stip1 Stress-induced-phosphoprotein 1 in Xenopus tropicalis

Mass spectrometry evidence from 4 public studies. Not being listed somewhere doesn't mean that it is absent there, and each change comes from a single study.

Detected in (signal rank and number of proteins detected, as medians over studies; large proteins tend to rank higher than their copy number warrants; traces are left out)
- embryo: rank 100 of 1900 (1 study)
- stratum corneum: rank 86 of 290 (1 study)
- toe tip: rank 790 of 2300 (1 study)
- toe tip with claw: rank 820 of 2100 (1 study)
- back skin: rank 1100 of 2100 (1 study)

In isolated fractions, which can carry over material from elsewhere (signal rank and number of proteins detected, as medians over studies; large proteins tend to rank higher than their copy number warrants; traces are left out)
- skin, stratum corneum: rank 330 of 1200 (1 study)

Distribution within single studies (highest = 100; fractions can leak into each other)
- toe tip with claw 100, toe tip 78, back skin 35

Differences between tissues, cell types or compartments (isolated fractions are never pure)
- clawless outer toe tips vs back skin, in Xenopus tropicalis: 2.2x higher (n=3)